Protein abundance in young fruit of red-fleshed 'Bay13645' and white-fleshed 'Royal Gala' apple (Malus domestica) [1-276 of 6636]

Young, still-growing fruits (BBCH 72–77) were collected in early summer from two apple cultivars grown side by side: the red-fleshed 'Bay13645' and the white-fleshed 'Royal Gala'. The red flesh of 'Bay13645' results from anthocyanin accumulation, which is driven by hyperactivation of the MYB10 transcription factor. Fruits were separated into flesh and skin before protein extraction, and the proteins were quantified with isobaric TMT labels.

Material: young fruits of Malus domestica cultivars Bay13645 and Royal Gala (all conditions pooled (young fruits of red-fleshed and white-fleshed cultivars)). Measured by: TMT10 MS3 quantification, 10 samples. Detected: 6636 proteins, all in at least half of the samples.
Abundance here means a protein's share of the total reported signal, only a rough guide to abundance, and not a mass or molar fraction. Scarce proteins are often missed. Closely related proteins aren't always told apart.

DVH24_041002 – Glyceraldehyde-3-phosphate dehydrogenase; 13000 ppm
DHN9 – Dehydrin 9; 8500 ppm
DVH24_035080 – 5-methyltetrahydropteroyltriglutamate--homocysteine S-methyltransferase; 8200 ppm
DVH24_019103 – phosphopyruvate hydratase; 7600 ppm
Hsp2 – High molecular weight heat shock protein; 6200 ppm
DVH24_007491 – ATP synthase subunit beta; 5800 ppm
DVH24_041871 – Histidine kinase/HSP90-like ATPase domain-containing protein; 5700 ppm
DVH24_033773 – Glyceraldehyde-3-phosphate dehydrogenase; 5100 ppm
DVH24_029342 – Malic enzyme; 4700 ppm
A0A0B5W3U1 – Pectinesterase; 4300 ppm
DVH24_022501 – Histidine kinase/HSP90-like ATPase domain-containing protein; 4200 ppm
DVH24_021903 – Phosphoglycerate kinase; 4000 ppm
DVH24_010597 – Cupin type-1 domain-containing protein; 4000 ppm
DVH24_040323 – phosphoglucomutase (alpha-D-glucose-1,6-bisphosphate-dependent); 3900 ppm
GBSSIa – Starch synthase, chloroplastic/amyloplastic; 3800 ppm
DVH24_007552 – Bet v I/Major latex protein domain-containing protein; 3700 ppm
DVH24_020107 – Histidine kinase/HSP90-like ATPase domain-containing protein; 3700 ppm
DVH24_032799 – Histone H2B; 3700 ppm
DVH24_007410 – Alpha-glucosidase; 3600 ppm
DVH24_012153 – DUF642 domain-containing protein; 3600 ppm
DVH24_028076 – Uncharacterized protein; 3500 ppm
DVH24_035443 – UTP--glucose-1-phosphate uridylyltransferase; 3400 ppm
DVH24_008521 – Purple acid phosphatase; 3400 ppm
DVH24_029571 – Sucrose synthase; 3400 ppm
DVH24_001691 – Small ribosomal subunit protein eS1; 3300 ppm
DVH24_025274 – S-adenosylmethionine synthase; 3300 ppm
DVH24_037003 – Peptidase M16 N-terminal domain-containing protein; 3200 ppm
DVH24_027550 – RNA helicase; 3200 ppm
DVH24_001569 – Large ribosomal subunit protein uL4 C-terminal domain-containing protein; 3100 ppm
DVH24_034431 – Tubulin alpha chain; 3100 ppm
DVH24_010907 – Phosphoglycerate kinase; 3000 ppm
MdPPO2 – Tyrosinase; 3000 ppm
DVH24_000798 – Adenosylhomocysteinase; 3000 ppm
atp1 – ATP synthase subunit alpha; 2800 ppm
DVH24_000748 – Elongation factor 1-alpha; 2800 ppm
DVH24_028944 – Uncharacterized protein; 2700 ppm
DVH24_030802 – Isocitrate dehydrogenase; 2700 ppm
DVH24_019121 – Fructose-bisphosphate aldolase; 2700 ppm
C3HL1 – Histone H4; 2700 ppm
DVH24_011556 – Tyrosinase copper-binding domain-containing protein; 2700 ppm
DVH24_009255 – RuBisCO large subunit-binding protein subunit beta, chloroplastic; 2700 ppm
DVH24_019246 – 40S ribosomal protein S17; 2500 ppm
DVH24_028363 – 14-3-3 domain-containing protein; 2500 ppm
DVH24_016887 – Uncharacterized protein; 2500 ppm
DVH24_031105 – phosphoenolpyruvate carboxylase; 2500 ppm
DVH24_032430 – Uncharacterized protein; 2400 ppm
DVH24_010598 – Cupin type-1 domain-containing protein; 2400 ppm
DVH24_010460 – Uncharacterized protein; 2400 ppm
DVH24_040745 – Uncharacterized protein; 2400 ppm
DVH24_042792 – Protein disulfide-isomerase; 2400 ppm
DVH24_024352 – Clathrin heavy chain; 2300 ppm
DVH24_037494 – Glyceraldehyde-3-phosphate dehydrogenase; 2300 ppm
DVH24_021855 – Tr-type G domain-containing protein; 2300 ppm
DVH24_001855 – Malate dehydrogenase; 2200 ppm
DVH24_026005 – transketolase; 2200 ppm
DVH24_021704 – D-3-phosphoglycerate dehydrogenase; 2200 ppm
DVH24_036403 – phosphoglycerate mutase (2,3-diphosphoglycerate-independent); 2200 ppm
DVH24_008934 – Clp R domain-containing protein; 2100 ppm
DVH24_027790 – Ribosomal protein L30 ferredoxin-like fold domain-containing protein; 2100 ppm
DVH24_037017 – Clp R domain-containing protein; 2100 ppm
rbcL – Ribulose bisphosphate carboxylase large chain; 2100 ppm
DVH24_032003 – Alpha-1,4 glucan phosphorylase; 2100 ppm
DVH24_036275 – Ubiquitin-like domain-containing protein; 2100 ppm
DVH24_016150 – ADP/ATP translocase; 2100 ppm
DVH24_018017 – Malic enzyme; 2000 ppm
DVH24_016313 – Autophagy protein 5; 2000 ppm
DVH24_009120 – Beta-glucosidase; 2000 ppm
DVH24_009636 – Catalase; 1900 ppm
DVH24_038901 – RuBisCO large subunit-binding protein subunit alpha; 1900 ppm
DVH24_041244 – Dihydrolipoyl dehydrogenase; 1900 ppm
DVH24_015930 – Translation elongation factor EF1B beta/delta subunit guanine nucleotide exchange domain-containing protein; 1900 ppm
DVH24_000047 – Pectin acetylesterase; 1900 ppm
DVH24_025193 – peptidylprolyl isomerase; 1900 ppm
DVH24_038721 – GTP cyclohydrolase II; 1900 ppm
DVH24_022695 – phosphopyruvate hydratase; 1900 ppm
DVH24_022333 – Large ribosomal subunit protein uL6 alpha-beta domain-containing protein; 1900 ppm
DVH24_008491 – 60S ribosomal protein L7a; 1900 ppm
DVH24_023447 – Glutamate decarboxylase; 1800 ppm
DVH24_032656 – 3-hydroxyisobutyryl-CoA hydrolase; 1800 ppm
DVH24_037127 – Uncharacterized protein; 1800 ppm
DVH24_013058 – Uncharacterized protein; 1800 ppm
DVH24_032977 – UspA domain-containing protein; 1800 ppm
DVH24_038245 – Histidine kinase/HSP90-like ATPase domain-containing protein; 1800 ppm
DVH24_000604 – V-type proton ATPase catalytic subunit A; 1800 ppm
DVH24_008283 – Luminal-binding protein 5; 1800 ppm
DVH24_018835 – Ribosomal protein L30 ferredoxin-like fold domain-containing protein; 1700 ppm
DVH24_014085 – Small ribosomal subunit protein uS15 N-terminal domain-containing protein; 1700 ppm
DVH24_029554 – 20 kDa chaperonin, chloroplastic; 1700 ppm
DVH24_038846 – Protein disulfide-isomerase; 1700 ppm
DVH24_038448 – RanBD1 domain-containing protein; 1700 ppm
DVH24_008208 – NAB domain-containing protein; 1700 ppm
C0LQ98 – monodehydroascorbate reductase (NADH); 1600 ppm
DVH24_020172 – Beta-galactosidase; 1600 ppm
DVH24_031372 – Heat shock 70 kDa protein, mitochondrial; 1600 ppm
DVH24_041688 – KOW domain-containing protein; 1600 ppm
DVH24_000718 – 60S ribosomal protein L13a; 1600 ppm
DVH24_031094 – Acetohydroxy-acid reductoisomerase; 1600 ppm
DVH24_029952 – Oxygen-evolving enhancer protein 1; 1600 ppm
DVH24_000545 – Plasma membrane ATPase; 1600 ppm
MALD1 – Major allergen mal d 1; 1600 ppm
DVH24_041286 – ATP citrate synthase; 1600 ppm
DVH24_019822 – Pyruvate kinase; 1600 ppm
DVH24_028903 – Methylenetetrahydrofolate reductase; 1500 ppm
DVH24_010909 – Glyceraldehyde-3-phosphate dehydrogenase; 1500 ppm
Mal – Mal d 1-like; 1500 ppm
DVH24_034493 – Triosephosphate isomerase; 1500 ppm
DVH24_006724 – Lipoxygenase; 1500 ppm
atpB – ATP synthase subunit beta; 1500 ppm
DVH24_004664 – Cell division cycle protein 48 homolog; 1500 ppm
DVH24_006914 – Protein disulfide-isomerase; 1400 ppm
DVH24_008966 – UDP-arabinopyranose mutase; 1400 ppm
atpA – ATP synthase subunit alpha; 1400 ppm
DVH24_030822 – Glutamine synthetase; 1400 ppm
DVH24_011419 – 14-3-3 domain-containing protein; 1400 ppm
DVH24_013322 – 40S ribosomal protein S18; 1400 ppm
DVH24_037952 – Heat shock 70 kDa protein, mitochondrial; 1400 ppm
DVH24_033928 – Annexin; 1400 ppm
DVH24_040860 – Phosphatidylinositol 3-kinase; 1300 ppm
DVH24_001369 – STI1 domain-containing protein; 1300 ppm
DVH24_037004 – 40S ribosomal protein S19; 1300 ppm
DVH24_007318 – Histidine kinase/HSP90-like ATPase domain-containing protein; 1300 ppm
DVH24_021907 – Phosphoglycerate kinase; 1300 ppm
DVH24_010008 – Vacuolar proton pump subunit B; 1300 ppm
DVH24_010567 – Succinate--CoA ligase; 1300 ppm
DVH24_026194 – Mitochondrial outer membrane protein porin 2-like; 1300 ppm
DVH24_012745 – Peptidase A1 domain-containing protein; 1300 ppm
DVH24_042571 – 14-3-3 domain-containing protein; 1300 ppm
NCS6 – Cytoplasmic tRNA 2-thiolation protein 1; 1300 ppm
DVH24_001387 – Monocopper oxidase-like protein SKU5; 1300 ppm
DVH24_024149 – Triosephosphate isomerase, cytosolic; 1300 ppm
DVH24_007055 – Bet v I/Major latex protein domain-containing protein; 1300 ppm
DVH24_036434 – Uncharacterized protein; 1300 ppm
DVH24_041861 – Multifunctional fusion protein; 1300 ppm
DVH24_040175 – Pyruvate kinase; 1300 ppm
DVH24_000165 – Ig-like domain-containing protein; 1300 ppm
DVH24_017610 – Cytosol aminopeptidase domain-containing protein; 1300 ppm
DVH24_009066 – MYB domain class transcription factor; 1200 ppm
DVH24_032329 – Aconitate hydratase; 1200 ppm
DVH24_024769 – tripeptidyl-peptidase II; 1200 ppm
DVH24_039859 – Clp R domain-containing protein; 1200 ppm
DVH24_025031 – 60S ribosomal protein L13; 1200 ppm
DVH24_010332 – peptidylprolyl isomerase; 1200 ppm
DVH24_012672 – Aminopeptidase; 1200 ppm
DVH24_009621 – Glyceraldehyde 3-phosphate dehydrogenase NAD(P) binding domain-containing protein; 1200 ppm
DVH24_011558 – Tyrosinase copper-binding domain-containing protein; 1200 ppm
DVH24_041391 – TCTP domain-containing protein; 1200 ppm
DVH24_008943 – ATP synthase subunit gamma; 1200 ppm
DVH24_023136 – 2-oxoglutarate dehydrogenase, mitochondrial; 1200 ppm
DVH24_032632 – 23 kDa subunit of oxygen evolving system of photosystem II; 1200 ppm
DVH24_009117 – Uncharacterized protein; 1200 ppm
DVH24_037219 – Formate dehydrogenase, mitochondrial; 1200 ppm
DVH24_013005 – RING-type E3 ubiquitin transferase; 1200 ppm
DVH24_005160 – 60S ribosomal protein L21; 1200 ppm
DVH24_010952 – Plant heme peroxidase family profile domain-containing protein; 1200 ppm
DVH24_021485 – Uncharacterized protein; 1100 ppm
DVH24_021465 – RRM domain-containing protein; 1100 ppm
DVH24_031070 – 26S proteasome non-ATPase regulatory subunit 2 homolog; 1100 ppm
DVH24_027422 – Complex III subunit II; 1100 ppm
DVH24_017551 – Guanosine nucleotide diphosphate dissociation inhibitor; 1100 ppm
DVH24_040837 – Aldehyde dehydrogenase domain-containing protein; 1100 ppm
DVH24_000694 – acetyl-CoA C-acyltransferase; 1100 ppm
THI1 – Thiamine thiazole synthase, chloroplastic; 1100 ppm
SS – Sucrose synthase; 1100 ppm
DVH24_019802 – Proteasome subunit alpha type; 1100 ppm
DVH24_017427 – Uncharacterized protein; 1100 ppm
UGT88F1/UGT88F5 – Phloretin 2'-O-glucosyltransferase; 1100 ppm
DVH24_011734 – Aminomethyltransferase; 1100 ppm
DVH24_031783 – Enoyl reductase (ER) domain-containing protein; 1100 ppm
NAD-ME1 – Malic enzyme; 1100 ppm
DVH24_022553 – HMA domain-containing protein; 1100 ppm
DVH24_001377 – STI1 domain-containing protein; 1100 ppm
DVH24_031006 – AB hydrolase-1 domain-containing protein; 1100 ppm
DVH24_014186 – Reticulon-like protein; 1100 ppm
DVH24_020504 – KH type-2 domain-containing protein; 1100 ppm
DVH24_002843 – 40S ribosomal protein S24; 1100 ppm
DVH24_022080 – Lipoyl-binding domain-containing protein; 1100 ppm
DVH24_031292 – Phospholipase D; 1100 ppm
DVH24_010584 – Ribophorin-2; 1100 ppm
DVH24_009815 – Reticulon-like protein; 1000 ppm
DVH24_040628 – UDP-glucose 6-dehydrogenase; 1000 ppm
DVH24_006526 – Annexin; 1000 ppm
DVH24_022978 – 60S acidic ribosomal protein P0; 1000 ppm
DVH24_018136 – Uncharacterized protein; 1000 ppm
TCP4 – T-complex protein 1 subunit alpha; 1000 ppm
DVH24_034943 – N-acetyltransferase domain-containing protein; 1000 ppm
DVH24_001895 – Large ribosomal subunit protein eL14 domain-containing protein; 1000 ppm
DVH24_032491 – FAS1 domain-containing protein; 1000 ppm
DVH24_021602 – Peptidase M16C associated domain-containing protein; 1000 ppm
DVH24_038731 – 60S ribosomal protein L35; 1000 ppm
DVH24_022624 – phosphoglucomutase (alpha-D-glucose-1,6-bisphosphate-dependent); 1000 ppm
DVH24_035615 – Phosphoribulokinase; 1000 ppm
DVH24_040857 – protein-disulfide reductase; 1000 ppm
DVH24_004078 – Microtubule-associated protein MAP65-1a; 1000 ppm
DVH24_015118 – protein disulfide-isomerase; 1000 ppm
DVH24_008531 – ATP:AMP phosphotransferase; 990 ppm
DVH24_020867 – Aspartate aminotransferase; 990 ppm
DVH24_005939 – Beta-galactosidase; 990 ppm
DVH24_016299 – Uncharacterized protein; 990 ppm
PhR2 – Phenylpropene reductase 2; 990 ppm
DVH24_041130 – Diadenosine tetraphosphate synthetase; 980 ppm
DVH24_008253 – Dynamin-related protein 5A; 980 ppm
DVH24_005470 – Peptidase A1 domain-containing protein; 970 ppm
DVH24_039437 – Uncharacterized protein; 970 ppm
DVH24_035008 – phosphopyruvate hydratase; 960 ppm
DVH24_020897 – Uncharacterized protein; 960 ppm
DVH24_004046 – 40S ribosomal protein S8; 960 ppm
DVH24_030450 – dynamin GTPase; 950 ppm
DVH24_022486 – Late embryogenesis abundant protein LEA-2 subgroup domain-containing protein; 950 ppm
DVH24_008626 – KOW domain-containing protein; 950 ppm
DVH24_040936 – Uncharacterized protein; 950 ppm
DVH24_009213 – Nascent polypeptide-associated complex subunit beta; 940 ppm
DVH24_018244 – 20 kDa chaperonin, chloroplastic; 910 ppm
DVH24_004454 – 60S ribosomal protein L36; 910 ppm
DVH24_004087 – NAC-A/B domain-containing protein; 910 ppm
DVH24_009153 – Thioredoxin domain-containing protein; 900 ppm
DVH24_025821 – AAA+ ATPase domain-containing protein; 900 ppm
DVH24_041158 – Xyloglucan endotransglucosylase/hydrolase; 890 ppm
DVH24_008640 – MI domain-containing protein; 890 ppm
DVH24_041192 – Uncharacterized protein; 880 ppm
DVH24_036786 – 40S ribosomal protein S15; 880 ppm
DVH24_015262 – Shikimate dehydrogenase; 880 ppm
DVH24_007135 – Uncharacterized protein; 880 ppm
DVH24_008974 – beta-aspartyl-peptidase; 880 ppm
DVH24_019596 – HP domain-containing protein; 880 ppm
DVH24_013272 – WPP domain-containing protein; 880 ppm
DVH24_040487 – Methionine aminopeptidase; 880 ppm
DVH24_029751 – GDP-mannose 4,6-dehydratase; 870 ppm
DVH24_015159 – AAA+ ATPase domain-containing protein; 870 ppm
DVH24_011160 – Large ribosomal subunit protein uL2 C-terminal domain-containing protein; 870 ppm
DVH24_008441 – alpha-mannosidase; 870 ppm
DVH24_041155 – Calnexin homolog; 860 ppm
DVH24_006389 – Translation elongation factor EF1B beta/delta subunit guanine nucleotide exchange domain-containing protein; 860 ppm
DVH24_028164 – dihydrolipoyllysine-residue succinyltransferase; 850 ppm
DVH24_037147 – Uncharacterized protein; 850 ppm
DVH24_016789 – 40S ribosomal protein S6; 840 ppm
OMT6 – O-methyltransferase 6; 840 ppm
DVH24_000406 – Acetyltransferase component of pyruvate dehydrogenase complex; 840 ppm
DVH24_017835 – GTP-binding nuclear protein; 840 ppm
DVH24_025389 – UspA domain-containing protein; 840 ppm
DVH24_006519 – 40S ribosomal protein S25; 830 ppm
DVH24_032456 – Histidine kinase/HSP90-like ATPase domain-containing protein; 820 ppm
DVH24_028667 – AAA+ ATPase domain-containing protein; 820 ppm
DVH24_014510 – oligopeptidase A; 810 ppm
DVH24_040463 – Uncharacterized protein; 810 ppm
DVH24_011324 – Chlorophyll a-b binding protein, chloroplastic; 810 ppm
DVH24_016106 – DUF642 domain-containing protein; 810 ppm
DVH24_007479 – Fructose-bisphosphate aldolase; 810 ppm
DVH24_019917 – Puromycin-sensitive aminopeptidase; 810 ppm
DVH24_017361 – RING-CH-type domain-containing protein; 790 ppm
DVH24_031902 – 60S ribosomal protein L34; 790 ppm
DVH24_034567 – PCI domain-containing protein; 790 ppm
DVH24_014841 – Ubiquitin-activating enzyme E1 C-terminal domain-containing protein; 790 ppm
DVH24_003330 – Aspartic proteinase; 790 ppm
DVH24_039224 – T-complex protein 1 subunit eta; 780 ppm
DVH24_028973 – Cytosol aminopeptidase domain-containing protein; 780 ppm
DVH24_026897 – phosphoenolpyruvate carboxylase; 780 ppm
DVH24_022148 – Rhodanese domain-containing protein; 770 ppm
DVH24_001213 – Acyl-coenzyme A oxidase; 770 ppm
DVH24_011562 – Tyrosinase copper-binding domain-containing protein; 770 ppm
DVH24_033137 – Ribosomal protein L3; 770 ppm
DVH24_038772 – L-ascorbate peroxidase; 770 ppm
AMY10 – alpha-amylase; 770 ppm
DVH24_022038 – Proteasome alpha-type subunits domain-containing protein; 760 ppm
DVH24_033700 – Large ribosomal subunit protein uL15/eL18 domain-containing protein; 760 ppm
DVH24_000654 – Coatomer subunit beta; 760 ppm
DVH24_019035 – 5-methyltetrahydropteroyltriglutamate--homocysteine S-methyltransferase; 760 ppm
DVH24_016178 – Translation elongation factor EF1B beta/delta subunit guanine nucleotide exchange domain-containing protein; 760 ppm
DVH24_012915 – Proteasome alpha-type subunits domain-containing protein; 760 ppm
DVH24_013057 – CCT-beta; 760 ppm
DVH24_007394 – Phosphatase PP2A regulatory subunit A/Splicing factor 3B subunit 1-like HEAT repeat domain-containing protein; 760 ppm
DVH24_040784 – Pyruvate dehydrogenase E1 component subunit alpha; 760 ppm
DVH24_002794 – Elongation factor Tu; 750 ppm
DVH24_023789 – malate dehydrogenase; 750 ppm
DVH24_010499 – ABC-type xenobiotic transporter; 750 ppm
DVH24_033561 – Eukaryotic translation initiation factor 3 subunit C; 750 ppm
DVH24_015505 – Xylose isomerase; 750 ppm

Glycolytic enzymes lead the list, with glyceraldehyde-3-phosphate dehydrogenase at the top. Granule-bound starch synthase, sucrose synthase and alpha-glucosidase reflect the active import and storage of sugar in developing fruit. Histones and ribosomal proteins fit ongoing cell division and growth. Both cultivars are pooled here, and it is not stated which of the flesh and skin fractions is represented.